Bacteroides thetaiotaomicron BT_4475 (Uncharacterized protein) [Q89ZA2]

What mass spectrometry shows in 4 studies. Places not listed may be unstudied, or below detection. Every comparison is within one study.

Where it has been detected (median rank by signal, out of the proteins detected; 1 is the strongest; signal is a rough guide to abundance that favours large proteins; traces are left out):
- cultured cells (Bacteroides thetaiotaomicron with Agathobacter rectalis) | rank 570 of 2000 (1 study)
- cultured cells | rank 590 of 2000 (3 studies, 360 to 880)

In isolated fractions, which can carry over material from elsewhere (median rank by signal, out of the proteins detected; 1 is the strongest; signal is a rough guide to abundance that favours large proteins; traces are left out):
- cultured cells, membranes | rank 170 of 3200 (1 study)